**Bcl2l1 (Bcl-2-like protein 1), Mus musculus**

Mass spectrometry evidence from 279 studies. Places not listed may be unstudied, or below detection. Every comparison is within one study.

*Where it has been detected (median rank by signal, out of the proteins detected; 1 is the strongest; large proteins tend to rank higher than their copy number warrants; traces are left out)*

- hepatoma cells: #1400 of 8600 (1 study)
- ovary: #1500 of 7900 (1 study)
- BMA3.1A7 cells: #1300 of 5500 (1 study)
- J774A.1 cells: #1500 of 5900 (1 study)
- mIMCD3 cells: #1600 of 5400 (1 study)
- gonadal adipose tissue: #1700 of 6400 (1 study)
- astrocytes: #1800 of 6800 (2 studies, 1200 to 2500)
- C2C12 myotubes: #1700 of 5300 (2 studies, 1600 to 1700)
- reticulocytes: #1100 of 2000 (1 study)
- Hepa 1-6 cells: #2000 of 6100 (2 studies, 1200 to 2900)
- bone marrow-derived macrophages: #2100 of 6200 (6 studies, 1300 to 3200)
- primary hepatocytes: #1900 of 4900 (2 studies)
- midbrain: #2000 of 5100 (1 study)
- activated CD4+ T cells: #2000 of 4600 (2 studies, 1900 to 2200)
- AML12 cells: #2000 of 4100 (3 studies, 1300 to 2500)
- RAW264.7 cells (Mus musculus with Streptococcus suis): #1600 of 2800 (1 study)
- reprogrammed hepatocytes: #1900 of 3800 (1 study)
- lung tumor-derived cells: #1400 of 2000 (1 study)
- pancreatic cancer organoids: #2200 of 5100 (1 study)
- late 2-cell embryo: #2300 of 5200 (2 studies, 2200 to 2500)
- cardiomyocytes: #2500 of 5800 (2 studies, 980 to 4100)
- RAW264.7 cells: #2500 of 5300 (3 studies, 1800 to 3500)
- cerebellum: #2800 of 6600 (5 studies, 1500 to 3900)
- CD8+ T cells: #2800 of 6800 (8 studies, middle half 2400 to 3300)
- kidney tubules: #2700 of 6100 (2 studies, 2500 to 2900)
- embryonic cerebral cortex: #2700 of 6200 (2 studies, 2700 to 2800)
- muscle: #2100 of 3500 (1 study)
- late 1-cell embryo: #2600 of 5200 (2 studies, 2500 to 2600)
- cerebral cortex: #3000 of 6900 (6 studies, 2600 to 4600)
- lung fibroblasts: #3000 of 7100 (1 study)
- large intestine: #3100 of 7300 (1 study)
- brain endothelial cells: #2700 of 5500 (3 studies, 2600 to 2900)
- sciatic nerve: #3100 of 7000 (3 studies, 3100 to 3500)
- retina: #2900 of 6100 (3 studies, 2800 to 3200)
- thymus: #3300 of 7900 (2 studies, 3100 to 3500)
- microglia: #2900 of 6100 (8 studies, middle half 2700 to 3200)
- colon: #3500 of 8800 (3 studies, 1500 to 4900)
- cortical cultures: #2500 of 4200 (1 study)
- spinal cord macrophages: #3400 of 8400 (1 study)
- NCU10K cells: #2300 of 3600 (1 study)
- cortical neurons: #3000 of 6500 (4 studies, 2100 to 4200)
- CD4+ T cells: #3300 of 7400 (3 studies, 2500 to 5000)
- MII oocytes: #2800 of 5200 (2 studies, 2600 to 2900)
- bone marrow pro/pre-B cells: #2500 of 4200 (1 study)
- nucleus accumbens: #2800 of 5400 (1 study)
- KP-1 cells: #2300 of 3600 (1 study)
- T cells: #3300 of 7400 (1 study)
- bone marrow: #3400 of 7600 (2 studies, 2700 to 4100)
- C2C12 cells: #3000 of 6100 (2 studies, 3000 to 3100)
- Ba/F3 cells: #2800 of 5300 (2 studies, 2800 to 2900)
- MEF cells: #2800 of 5100 (1 study)
- prefrontal cortex: #3100 of 6400 (1 study)
- small cell lung cancer cells: #3000 of 5700 (1 study)
- glomerulus: #3200 of 6300 (3 studies, 2800 to 3300)
- NIH-3T3 cells: #3300 of 6800 (3 studies, 3000 to 3600)
- hippocampus: #3100 of 5900 (16 studies, middle half 2600 to 3700)
- ML-1 cells: #3400 of 7000 (1 study)
- kidney: #3100 of 6000 (13 studies, middle half 2900 to 3600)
- KPK cells: #2500 of 3700 (1 study)
- hepatocytes: #3400 of 7100 (2 studies, 2000 to 4900)
- heart left ventricle: #2900 of 5000 (1 study)
- circle of Willis: #2600 of 4000 (1 study)
- Hoxb8-derived neutrophils: #2600 of 3900 (1 study)
- brain: #3300 of 6300 (24 studies, middle half 2500 to 3600)
- activated B cells: #3600 of 7800 (2 studies, 1500 to 5700)
- lung: #3400 of 6800 (10 studies, middle half 2800 to 3900)
- podocytes: #3600 of 7400 (1 study)
- testis: #3500 of 7200 (1 study)
- pericytes: #3000 of 5000 (1 study)
- bEnd.3 cells: #3100 of 5300 (2 studies, 2900 to 3200)
- liver: #3200 of 5800 (35 studies, middle half 2900 to 3800)
- T-cell blasts: #2700 of 4100 (1 study)
- pancreatic cancer cells: #3600 of 7100 (1 study)
- Th2 cells: #3600 of 7200 (1 study)
- MH22a cells: #3400 of 6300 (1 study)
- cortical cultures (Mus musculus with Human alphaherpesvirus 1): #2800 of 4100 (1 study)
- femur: #3500 of 6200 (1 study)
- BV-2 cells: #3500 of 6200 (3 studies, 3100 to 3900)
- intestine: #3900 of 7800 (2 studies, 3200 to 4600)
- embryonic stem cells: #3400 of 5900 (8 studies, middle half 3000 to 3700)
- small intestine epithelium: #3100 of 4900 (1 study)
- colon epithelium (Mus musculus with Citrobacter rodentium): #3600 of 6300 (1 study)
- kidney medullary cells: #2900 of 4200 (1 study)
- Th17 cells: #3500 of 6000 (1 study)
- heart: #3100 of 4800 (9 studies, middle half 2900 to 3800)
- dorsal root ganglion: #4300 of 8800 (2 studies, 3300 to 5200)
- forearm bone: #3700 of 6400 (1 study)
- embryonic fibroblasts: #3800 of 6800 (11 studies, middle half 3500 to 4100)
- splenic red pulp macrophages: #3700 of 6400 (1 study)
- small intestine: #3600 of 6000 (2 studies, 3200 to 4000)
- thoracic aorta: #4100 of 7900 (1 study)
- N9 microglia: #3700 of 6300 (1 study)
- neocortex: #3400 of 5100 (1 study)
- pancreatic islets: #4300 of 8500 (2 studies, 4000 to 4600)
- hypothalamus: #3900 of 6700 (4 studies, 3300 to 4700)
- LM3 cells: #3600 of 5800 (1 study)
- iKras PDAC cells: #3400 of 5100 (1 study)
- spleen: #4300 of 8200 (6 studies, 1800 to 5800)
- striatum: #3900 of 6500 (5 studies, 2000 to 4200)
- thalamus: #4500 of 8800 (1 study)
- adipose tissue: #3900 of 6500 (1 study)
- paw skin: #4100 of 6900 (2 studies, 4000 to 4200)
- kidney glomerulus: #4600 of 8800 (1 study)
- cytotoxic T cells: #4100 of 6800 (3 studies, 4100 to 4400)
- spinal cord stem cell cultures: #4400 of 7700 (1 study)
- pelvis: #3900 of 6100 (1 study)
- subcutaneous white adipose tissue: #3900 of 6100 (3 studies, 3000 to 5100)
- cultured microglia: #4200 of 7000 (1 study)
- cortex: #4100 of 6700 (1 study)
- glomeruli: #5000 of 9700 (1 study)
- fibroblasts: #4500 of 7900 (1 study)
- mammary xenograft tumor (Homo sapiens with Mus musculus): #4600 of 8100 (1 study)
- intestinal epithelial cells: #4400 of 7300 (1 study)
- lymph node T cells: #4400 of 7000 (1 study)
- brown adipose tissue: #4400 of 7000 (2 studies, 3400 to 5400)
- gonadal white adipocytes: #4600 of 7600 (1 study)
- peritoneal macrophages: #4400 of 6800 (1 study)
- skeletal muscle: #4700 of 7500 (2 studies, 4500 to 4800)
- spermatocytes: #4500 of 7000 (1 study)
- tenocytes: #4300 of 6200 (1 study)
- colon epithelial cells: #4300 of 6200 (2 studies, 3300 to 5300)
- stomach: #4800 of 7700 (3 studies, 3000 to 4900)
- cortical astrocytes: #4500 of 6500 (1 study)
- forebrain: #4800 of 7600 (1 study)
- pancreas: #4800 of 7400 (2 studies)
- MIN6 cells: #5100 of 8300 (1 study)
- posterior presomitic mesoderm: #4900 of 7800 (1 study)
- anterior presomitic mesoderm: #5000 of 7800 (1 study)
- mast cells: #4600 of 6600 (1 study)
- round spermatids: #4800 of 7000 (1 study)
- somites: #5100 of 7800 (1 study)
- embryo head: #5000 of 7400 (1 study)
- IMG microglial cells: #5600 of 8100 (1 study)

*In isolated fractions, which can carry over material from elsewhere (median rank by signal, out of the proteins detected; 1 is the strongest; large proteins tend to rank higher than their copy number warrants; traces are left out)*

- small intestinal epithelial cells, membranes: #1500 of 6400 (1 study)
- hepatic stellate cells, membranes: #1100 of 3900 (1 study)
- brain microvessels, microvascular fragments: #1800 of 9100 (1 study)

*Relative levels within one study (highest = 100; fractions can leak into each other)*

- late 2-cell embryo 100, 4-cell embryo 97, late 1-cell embryo 93, MII oocytes 81, down to blastocyst 43
- kidney 100, liver 85, brain 66, gonadal adipose tissue 66, down to spleen 11
- dorsal spinal cord 100, sciatic nerve 78, dorsal root ganglion 75, paw skin 42

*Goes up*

- Cmtr1 conditional knockout vs control, in naive CD4 T cells from mouse lymph nodes, FACS sorted and activated for 20 h on plate-bound anti-CD3 and anti-CD28: 1.4x (n=4)
- LPS + IL-4 stimulation vs naive, in primary B cells from mouse lymph nodes, activated in culture: quantified only in LPS + IL-4 (n=3)
- rapamycin vs no rapamycin, both with anti-IgM + anti-CD40 + IL-4, in primary B cells from mouse lymph nodes, activated in culture: 1.6x (n=3)
- activated vs naive, in primary B cells from mouse lymph nodes: quantified only in Activated control (n=3)
- LPS and IL-4 (24 h) vs naive, in CD19+ B cells sorted from lymph nodes of adult C57BL/6 mice: quantified only in LPS + IL-4 (n=3)
- anti-CD40 (40 h) vs naive, in B cells purified from lymph nodes of adult C57BL/6 mice: quantified only in CD40 (n=3)
- anti-CD40 + IL-4 (40 h) vs naive, in B cells purified from lymph nodes of adult C57BL/6 mice: quantified only in CD40 + IL-4 (n=3)
- anti-IgM (40 h) vs naive, in B cells purified from lymph nodes of adult C57BL/6 mice: quantified only in IgM (n=3)
- anti-IgM + anti-CD40 (40 h) vs naive, in B cells purified from lymph nodes of adult C57BL/6 mice: quantified only in IgM + CD40 (n=3); this study has 2 more such comparisons
- 5 uM corticosterone (24 h) vs medium control, in mouse brain endothelial bEnd.3 cells: 2x (n=5)
- Compound 27 Elovl1 inhibitor (5 days) vs vehicle, in cytoplasmic fraction of bone marrow cells from INR leukemic mice co-cultured with bone marrow endothelial cells: 2.3x (n=3)
- 4 weeks vs 1 week of age, in brain of C57BL/6J mice: 1.5x (n=9)
- 24 h starvation vs untreated, in cultured Kras-driven mouse cancer cells (PMXS vector control line): 1.4x (n=3)
- CD3/CD28 activation for 24 h vs non-stimulated, empty vector, in primary CD4+ T cells from mice transduced with an empty vector: 1.9x (n=4)
- CD3/CD28 stimulation for 48 h vs not stimulated, Foxk1 knockout, in CD8+ T cells from wild-type mice: 3.9x (n=4)
- anti-CD3 restimulation (4.5 h) vs IL-2 maintained unstimulated, both untreated, in mouse cytotoxic T lymphocytes (CD8+ effector T cells) expanded in culture: 1.7x (n=4)
- 2iL to serum/LIF for 1 day vs 2iL, in mouse E14Tg2a embryonic stem cells: 2.7x (n=3)
- 50 nM rapamycin (40 h) vs DMSO in Ctu1 knockout cells, in mouse EPP2 pancreatic cancer cells with doxycycline-induced Cas9: 1.5x (n=5)
- medium from Atg7 knockout adipocytes vs medium from wild type adipocytes, both on high-fat diet, in medium conditioned for 24 h by gonadal white adipose tissue adipocytes from high-fat-diet-fed mice: 1.8x (n=4)
- heterozygous Chchd10 mutant knock-in vs wild type, in heart tissue of mice: 1.5x (n=4)
- Barth syndrome model vs wild type, both given solvent, in heart tissue of mice: 4.3x (n=3)
- day 4 neutrophils vs day 0 progenitors, control cells, in neutrophils differentiated from mouse Hoxb8 cells for 4 days vs mouse Hoxb8 cell-derived progenitors, before differentiation: 2.4x (n=3)
- 4 weeks vs 1 week of age, in kidney of C57BL/6J mice: 1.6x (n=10)
- sepsis-associated acute kidney injury vs sepsis without kidney injury, both 24 h after LPS, in kidney of adult male C57BL/6 mice: 1.6x (n=6)
- Apc/Smad4 intestinal cancer cachexia vs wild-type littermates, females, in liver of C57BL/6N-background mice: 1.3x (n=2)
- hepatocyte Tsc1 knockout with RagA GTP vs wild type, in livers of adult female mice after 24 h fasting: 1.7x (n=4)
- IgE and IL-33 vs untreated, in cultured primary mouse mast cells: 1.6x (n=4)
- CpG vs mock, in MutuDC dendritic cell line from mouse: 11x (n=3)
- valinomycin with oleic acid vs valinomycin alone, in mouse NIH-3T3 fibroblasts: quantified only in Valinomycin + oleic acid (n=3)
- postnatal day 15 vs day 10, in oocytes isolated from mouse ovaries: 1.8x (n=6)
- cerulein-induced acute pancreatitis vs sham, in pancreas of mice: 3.2x (n=6)
- 24 h 2D culture of primary hepatocytes vs whole liver, in primary hepatocytes isolated from liver of adult male C57BL/6NTac mice and 2D-cultured vs liver of adult male C57BL/6NTac mice: 3.6x (n=8)
- LPS vs untreated, in ROSA control knockout cells, in RAW264.7-Dox-Cas9 mouse macrophage cells with Cas9 induced by doxycycline: 2x (n=3)
- early diplotene vs late pachytene spermatocytes, in sorted male germ cells from mouse testis: 2.8x (n=3)
- hypoxia vs normoxia, wild type, in murine T cells: 1.6x (n=4)

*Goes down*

- 8-cell embryo vs 4-cell embryo, in mouse oocytes and preimplantation embryos: 1.9x (n=3)
- TLR9 ligand added vs none, in wild-type B cells stimulated with anti-IgM and anti-CD40, in splenic CD23+ B cells from mice, purified and stimulated in vitro: 1.6x (n=4)
- TLR9 ligand added vs none, in Rock1 knockout B cells stimulated with anti-IgM and anti-CD40, in splenic CD23+ B cells from mice, purified and stimulated in vitro: 2x (n=4)
- midostaurin (100 nM, 24 h) vs untreated, in subcellular fractions of mouse Ba/F3 cells expressing FLT3-ITD in the juxtamembrane domain: 3.3x (n=3)
- high-fat diet vs normal chow diet, in interscapular brown adipose tissue of mice: 1.4x (n=4)
- PD184352 (2 uM) vs no inhibitor, both GP33-stimulated for 24 h, in CD8 T cells sorted from lymph nodes of P14 TCR-transgenic mice after in vitro peptide stimulation: 2.8x (n=3)
- wild-type C. rodentium-attached cells (6 dpi) vs uninfected, in EpCAM+ colonic epithelial cells sorted from distal colon of C57BL/6 mice: 1.4x (n=3)
- day 3 vs day 0 of reprogramming, wild-type, in mouse embryonic fibroblasts and early iPSC colonies during reprogramming with Yamanaka factors: 3.8x (n=3)
- epiblast-like stem cells (72 h) vs 2iL ground state, in mouse E14Tg2a embryonic stem cells: quantified only in 2iL ground state (n=3)
- 2iL to serum/LIF for 3 days vs 2iL, in mouse E14Tg2a embryonic stem cells: quantified only in 2iL ground state (n=3)
- Foxn1 overexpression vs GFP control, both in hypoxia, in cultured mouse keratinocytes co-cultured with dermal fibroblasts: 1.6x
- lorlatinib vs DMSO, in mouse lung tumor-derived cells expressing Eml4-Alk variant 3: quantified only in V3 DMSO (n=4)
- tirapazamine-resistant subline (kept in 5 µM tirapazamine) vs parental line, in mouse MH22a hepatoma cells: 1.3x (n=3)
- round spermatids vs late diplotene spermatocytes, in sorted male germ cells from mouse testis: 1.6x (n=3)
- 8 weeks vs 4 weeks of age, in spleen of C57BL/6J mice: 1.7x (n=10)

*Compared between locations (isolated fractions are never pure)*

- isolated brain endothelial cells vs full brain tissue, in Mus musculus: 1.9x higher (n=4)
- cerebellum vs frontal cortex, in Mus musculus: 1.6x higher (n=8)
- liver vs brain, in Mus musculus: 1.7x lower (n=2)